ARPC1A (Actin-related protein 2/3 complex subunit 1A), Homo sapiens [Q92747] (entries 1 to 230 of 922)

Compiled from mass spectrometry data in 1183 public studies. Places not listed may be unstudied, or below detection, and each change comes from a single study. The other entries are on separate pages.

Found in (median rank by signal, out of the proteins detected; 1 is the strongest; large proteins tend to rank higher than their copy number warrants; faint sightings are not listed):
• organotypic epidermis — no. 230 of 6700 (1 study)
• hippocampal graft (Homo sapiens with Mus musculus) — no. 250 of 7600 (1 study)
• iPSC-derived astrocytes (Homo sapiens with JC polyomavirus) — no. 310 of 7600 (1 study)
• head and neck squamous cell carcinoma tumor — no. 390 of 9200 (1 study)
• induced neurons — no. 370 of 5900 (5 studies, 240 to 1000)
• skin organoid epidermis — no. 420 of 7100 (1 study)
• dentate gyrus — no. 360 of 4900 (1 study)
• HEK293T cells (Homo sapiens with Severe acute respiratory syndrome coronavirus 2) — no. 390 of 5200 (1 study)
• IMR-90 cells — no. 460 of 7500 (1 study)
• choroid plexus organoids — no. 440 of 6300 (1 study)
• premotor cortex — no. 350 of 3700 (1 study)
• aortic smooth muscle cells — no. 430 of 5300 (1 study)
• GSC456 glioblastoma stem cells — no. 500 of 7000 (1 study)
• iPSC-derived cortical neurons — no. 450 of 5500 (2 studies, 340 to 550)
• AC16 cells (Homo sapiens with Severe acute respiratory syndrome coronavirus 2) — no. 410 of 4400 (1 study)
• iPSC-derived midbrain dopaminergic neurons — no. 510 of 6800 (2 studies, 470 to 550)
• Mast97 cells — no. 600 of 8700 (1 study)
• QBI-293 cells — no. 540 of 7000 (1 study)
• MDA-MB-231-LM2 cells — no. 510 of 5600 (1 study)
• iPSC-derived neural cells — no. 620 of 8300 (1 study)
• LGG275 astrocytoma cells — no. 510 of 5300 (1 study)
• temporal cortex — no. 510 of 4800 (2 studies, 490 to 520)
• OPM-2 cells — no. 670 of 8100 (1 study)
• HT-1080 cells — no. 530 of 5000 (5 studies, 350 to 1200)
• MAST109 cells — no. 700 of 8700 (1 study)
• cerebral cortex — no. 550 of 5500 (5 studies, 230 to 570)
• iPSC-derived neurons — no. 620 of 6800 (6 studies, 380 to 1800)
• SEM cells — no. 680 of 8100 (1 study)
• cardiac fibroblasts — no. 430 of 3200 (2 studies, 250 to 610)
• SK-MEL-147 cells — no. 680 of 8000 (1 study)
• medulloblastoma tumor — no. 700 of 8300 (1 study)
• hippocampus — no. 500 of 4100 (4 studies, 360 to 680)
• glomeruli — no. 480 of 3800 (2 studies, 320 to 640)
• urothelial cells (Homo sapiens with BK polyomavirus) — no. 680 of 7500 (1 study)
• neural stem cells — no. 720 of 8400 (2 studies, 480 to 960)
• midbrain organoids — no. 520 of 4400 (2 studies, 420 to 620)
• osteoblasts — no. 670 of 7100 (1 study)
• glioblastoma tumor — no. 450 of 3100 (1 study)
• astrocytes — no. 510 of 4000 (3 studies, 370 to 900)
• pluripotent stem cell-derived neurons — no. 520 of 4100 (1 study)
• myoblasts (Homo sapiens with Zika virus) — no. 470 of 3300 (1 study)
• cortical plate — no. 410 of 2600 (1 study)
• epidermis of skin equivalent — no. 490 of 3700 (1 study)
• urothelial cells — no. 720 of 7500 (1 study)
• brain organoids (Homo sapiens with Oropouche virus) — no. 600 of 5200 (1 study)
• Merkel cell carcinoma xenograft tumor (Homo sapiens with Mus musculus) — no. 860 of 11000 (1 study)
• cortical neurons — no. 390 of 2200 (1 study)
• iPSC-derived retinal pigment epithelium — no. 740 of 7600 (1 study)
• TIG-3 cells — no. 690 of 6700 (1 study)
• cortical organoids — no. 590 of 4900 (4 studies, 380 to 880)
• olfactory mucosa — no. 500 of 3300 (1 study)
• entorhinal cortex — no. 600 of 4800 (1 study)
• NLF cells — no. 520 of 3600 (1 study)
• myoblasts — no. 450 of 2700 (2 studies, 450 to 460)
• perirhinal cortex — no. 620 of 4900 (1 study)
• HPNE cells — no. 620 of 4900 (1 study)
• osteosarcoma cells — no. 750 of 7100 (1 study)
• medulloblastoma — no. 790 of 7700 (2 studies, 680 to 900)
• olfactory bulb — no. 500 of 3000 (2 studies, 450 to 550)
• LS1034 cells — no. 800 of 7900 (1 study)
• WaGa cells (Homo sapiens with Merkel cell polyomavirus) — no. 580 of 4200 (1 study)
• dorsolateral prefrontal cortex — no. 480 of 2800 (1 study)
• CA1 region of hippocampus — no. 680 of 5300 (1 study)
• esophagus — no. 490 of 2800 (6 studies, 410 to 1700)
• brain — no. 650 of 4700 (5 studies, 380 to 1800)
• WI-38 cells — no. 480 of 2500 (1 study)
• pericytes — no. 770 of 6500 (1 study)
• MFM223 and MDA-MB-231 cells — no. 800 of 6900 (1 study)
• BT-474 cells — no. 740 of 5800 (4 studies, 620 to 1500)
• KCNR cells — no. 910 of 8700 (1 study)
• LS180 cells — no. 1000 of 11000 (1 study)
• double-positive cells — no. 750 of 5800 (1 study)
• retinal pigment epithelium — no. 830 of 7100 (1 study)
• amygdala — no. 410 of 1700 (1 study)
• telencephalic organoids — no. 760 of 5900 (1 study)
• lentoid bodies — no. 930 of 8700 (1 study)
• Purkinje cells — no. 580 of 3400 (1 study)
• neurons — no. 760 of 5800 (1 study)
• temporal lobe — no. 620 of 3800 (1 study)
• U251 cells — no. 750 of 5400 (3 studies, 660 to 2300)
• dental pulp stem cells — no. 670 of 4400 (1 study)
• iPSC-derived cardiac cells — no. 860 of 6800 (1 study)
• frontal cortex — no. 620 of 3500 (6 studies, 330 to 780)
• epidermis — no. 480 of 2100 (4 studies, 300 to 980)
• glomerulus — no. 450 of 1900 (3 studies, 420 to 460)
• pancreatic duct-like organoids — no. 750 of 5200 (2 studies, 680 to 830)
• bronchial epithelial cells (Homo sapiens with Severe acute respiratory syndrome-related coronavirus) — no. 780 of 5400 (1 study)
• SaOS-2 cells — no. 780 of 5400 (2 studies, 550 to 1000)
• PeTa cells — no. 640 of 3700 (1 study)
• high-grade glioma — no. 720 of 4600 (1 study)
• iPSC-derived astrocytes — no. 880 of 6800 (4 studies, 580 to 1600)
• SU-DIPGXIII cells — no. 540 of 2600 (1 study)
• kidney tubular epithelial cells — no. 1000 of 9200 (1 study)
• motor cortex — no. 590 of 3000 (1 study)
• cerebellum — no. 650 of 3700 (5 studies, 490 to 930)
• BLM cells — no. 940 of 7700 (1 study)
• astrocytes (Homo sapiens with Severe acute respiratory syndrome coronavirus 2) — no. 800 of 5600 (1 study)
• Flp-In 293 cells — no. 940 of 7700 (1 study)
• NB1 cells — no. 990 of 8300 (2 studies, 800 to 1200)
• hTERT RPE-1 cells — no. 930 of 7100 (3 studies, 420 to 1300)
• IMR-32 cells — no. 620 of 3200 (1 study)
• A673 cells — no. 850 of 5900 (2 studies, 620 to 1100)
• brainstem — no. 710 of 4000 (1 study)
• placenta barrier model — no. 940 of 7000 (1 study)
• LUHMES cells — no. 770 of 4700 (2 studies, 580 to 950)
• NT2-D1 cells — no. 780 of 4800 (1 study)
• pancreatic islets — no. 770 of 4700 (3 studies, 680 to 1000)
• cytotrophoblast progenitor cells — no. 610 of 2900 (1 study)
• bronchial epithelial cells (Homo sapiens with Severe acute respiratory syndrome coronavirus 2) — no. 820 of 5400 (1 study)
• cervical squamous cell carcinoma cells — no. 910 of 6300 (1 study)
• urinary bladder — no. 770 of 4600 (1 study)
• middle temporal gyrus — no. 650 of 3200 (1 study)
• cardiac organoids — no. 830 of 5200 (2 studies, 720 to 950)
• 293T cells (Homo sapiens with Severe acute respiratory syndrome coronavirus 2) — no. 1000 of 7600 (1 study)
• colon goblet cells — no. 950 of 6800 (1 study)
• left atrium — no. 840 of 5300 (1 study)
• pancreas — no. 790 of 4500 (5 studies, 620 to 1400)
• iPSC-derived neuronal cells — no. 1000 of 7600 (1 study)
• stem cell-derived cardiomyocyte aggregates — no. 730 of 4000 (1 study)
• femoral artery — no. 710 of 3600 (1 study)
• glioblastoma — no. 710 of 3600 (7 studies, 390 to 1500)
• NBL-S cells — no. 740 of 3900 (1 study)
• iPSC-derived myoblasts — no. 900 of 5700 (1 study)
• stem cell-derived cerebral organoids — no. 880 of 5600 (1 study)
• AGS cells — no. 860 of 5300 (3 studies, 760 to 1200)
• patient-derived glioblastoma cells — no. 760 of 4100 (1 study)
• occipital cortex — no. 740 of 3800 (1 study)
• astrocytes (Homo sapiens with Human immunodeficiency virus 1 with Severe acute respiratory syndrome coronavirus 2) — no. 900 of 5600 (1 study)
• articular chondrocytes — no. 1000 of 7200 (1 study)
• parietal cortex — no. 740 of 3700 (1 study)
• sensorimotor cortex — no. 690 of 3200 (1 study)
• NCH82 cells — no. 620 of 2600 (1 study)
• differentiated neural progenitor cells — no. 940 of 5900 (1 study)
• ovarian tumor — no. 1100 of 7300 (3 studies, 720 to 1400)
• fibroblasts — no. 1000 of 6800 (5 studies, 910 to 1700)
• right ventricle myocardium — no. 640 of 2600 (1 study)
• endometrium — no. 800 of 4000 (1 study)
• stratum corneum — no. 760 of 3500 (1 study)
• bone marrow mesenchymal stem cells — no. 950 of 5500 (2 studies, 440 to 1500)
• meibomian gland carcinoma cells — no. 790 of 3800 (1 study)
• OECM-1 cells — no. 1000 of 6700 (1 study)
• KM12L4a cells — no. 960 of 5600 (1 study)
• lens — no. 380 of 880 (2 studies, 370 to 400)
• Calu-3 cells (Homo sapiens with Severe acute respiratory syndrome coronavirus 2) — no. 1100 of 7400 (4 studies, 980 to 1300)
• neural progenitor cells — no. 980 of 5700 (5 studies, 640 to 1900)
• 293T cells — no. 950 of 5400 (2 studies, 880 to 1000)
• skin — no. 760 of 3400 (10 studies, middle half 580 to 840)
• H9 embryonic stem cells — no. 880 of 4600 (1 study)
• RT-112 cells — no. 660 of 2600 (2 studies, 420 to 910)
• LNCaP AI cells — no. 1100 of 6700 (1 study)
• ARPE-19 cells — no. 1100 of 6600 (2 studies, 770 to 1400)
• coronary artery endothelial cells — no. 830 of 3900 (4 studies, 790 to 1400)
• D283 Med cells — no. 1300 of 9600 (1 study)
• HAP1 cells — no. 1100 of 7000 (12 studies, middle half 910 to 1500)
• prefrontal cortex — no. 540 of 1600 (3 studies, 520 to 1000)
• intestinal organoid monolayers (Homo sapiens with microbial community) — no. 1100 of 6300 (1 study)
• urothelial tumor cells — no. 840 of 3700 (1 study)
• skeletal muscle myotubes — no. 800 of 3400 (2 studies, 500 to 1100)
• CHME3 cells — no. 850 of 3800 (1 study)
• Calu-3 cells — no. 1200 of 7400 (2 studies, 980 to 1400)
• patient-derived tumoroids — no. 1100 of 6600 (1 study)
• MRC-5 cells (Homo sapiens with Simian adenovirus Y25 with Severe acute respiratory syndrome coronavirus 2) — no. 1100 of 5900 (1 study)
• SH-SY5Y cells — no. 1200 of 7100 (15 studies, middle half 700 to 1600)
• bone marrow mesenchymal progenitor cells — no. 820 of 3500 (1 study)
• substantia nigra — no. 790 of 3200 (4 studies, 480 to 1300)
• LOUCY cells — no. 850 of 3600 (1 study)
• iPSC-derived dopaminergic neurons — no. 1300 of 8800 (1 study)
• saliva (microbial community with Homo sapiens) — no. 470 of 1100 (1 study)
• induced pluripotent stem cells — no. 1200 of 7000 (20 studies, middle half 890 to 1900)
• glioma stem cells — no. 1200 of 7000 (3 studies, 870 to 2400)
• COR-L24 cells — no. 1300 of 8500 (1 study)
• LNCaP cells — no. 1100 of 6000 (7 studies, 780 to 2100)
• limbal epithelial stem cells — no. 920 of 4100 (1 study)
• primary hepatocytes — no. 1000 of 4900 (3 studies, 890 to 1200)
• neuroepithelial stem cells — no. 810 of 3200 (1 study)
• pericytes (Homo sapiens with Human immunodeficiency virus 1 with Severe acute respiratory syndrome coronavirus 2) — no. 1200 of 6500 (1 study)
• Hs68 cells — no. 490 of 1200 (1 study)
• iPSC-derived endothelial cells — no. 1200 of 6700 (1 study)
• LPS141 cells — no. 1200 of 6600 (1 study)
• endothelial cells — no. 950 of 4300 (1 study)
• HEK293A cells — no. 960 of 4400 (1 study)
• BT-549 cells — no. 1100 of 5900 (4 studies, 850 to 2200)
• right atrium — no. 1100 of 5200 (2 studies, 880 to 1200)
• iPSC-derived cardiomyocyte differentiation culture — no. 970 of 4400 (1 study)
• saliva — no. 470 of 1000 (2 studies, 450 to 480)
• ventricular zone — no. 740 of 2600 (1 study)
• sputum — no. 650 of 1900 (2 studies, 510 to 780)
• bile — no. 660 of 2000 (2 studies, 600 to 730)
• urothelial tumoroids — no. 910 of 3800 (1 study)
• prostate cancer organoids — no. 1200 of 7100 (1 study)
• paraganglioma — no. 870 of 3500 (1 study)
• frontal lobe — no. 800 of 3000 (1 study)
• ReN-derived astrocytes — no. 720 of 2300 (1 study)
• kidney cortex — no. 1000 of 4600 (2 studies, 930 to 1100)
• neuroblastoma cells — no. 920 of 3800 (1 study)
• skin tumor — no. 1200 of 6500 (1 study)
• SNU-423 cells — no. 1200 of 6600 (1 study)
• HLE-B3 cells — no. 1000 of 4600 (1 study)
• Huh7 cells (Homo sapiens with Severe acute respiratory syndrome coronavirus 2) — no. 1300 of 7600 (1 study)
• giant cell tumor of bone cells — no. 1300 of 7000 (1 study)
• RD cells — no. 1300 of 7700 (2 studies)
• mesangial cells — no. 1300 of 6800 (1 study)
• esophageal epithelium — no. 760 of 2500 (1 study)
• cardiac microtissue — no. 870 of 3300 (1 study)
• RPE1 cells — no. 940 of 3800 (4 studies, 550 to 1800)
• A431/CCKBR cells — no. 910 of 3500 (1 study)
• rectal cancer — no. 970 of 4000 (1 study)
• BJ fibroblasts — no. 760 of 2500 (1 study)
• colorectal adenoma — no. 1100 of 5200 (2 studies, 900 to 1300)
• renal proximal tubular epithelial cells — no. 1300 of 7500 (1 study)
• cerebral organoids — no. 1200 of 5700 (8 studies, middle half 690 to 1700)
• Capan-2 cells — no. 1100 of 4900 (1 study)
• KM12C cells — no. 1300 of 6800 (1 study)
• iPSC-derived podocytes — no. 900 of 3400 (1 study)
• 143B cells — no. 1100 of 4500 (1 study)
• NCI-H1650 cells — no. 910 of 3300 (1 study)
• colon organoids — no. 1400 of 7500 (1 study)
• internal thoracic artery endothelial cells — no. 880 of 3000 (1 study)
• HD-MB03 cells — no. 1000 of 4300 (2 studies, 890 to 1200)
• DAOY cells — no. 1200 of 5900 (2 studies, 780 to 1700)
• dental pulp — no. 470 of 870 (1 study)
• HEK293 cells — no. 1200 of 6000 (45 studies, middle half 930 to 1800)
• LX-2 cells — no. 1400 of 7300 (2 studies, 670 to 2100)
• low-grade serous ovarian cancer cells — no. 940 of 3400 (1 study)
• iPSC-derived cardioids — no. 1100 of 4600 (1 study)
• pericytes (Homo sapiens with Severe acute respiratory syndrome coronavirus 2) — no. 1300 of 6500 (1 study)
• Ewing sarcoma xenograft tumors (Homo sapiens with Mus musculus) — no. 1200 of 5600 (1 study)
• 22Rv1 cells — no. 1300 of 6000 (5 studies, 650 to 2200)
• SK-N-BE(2)-C cells — no. 1100 of 4700 (1 study)
• blood — no. 960 of 3400 (1 study)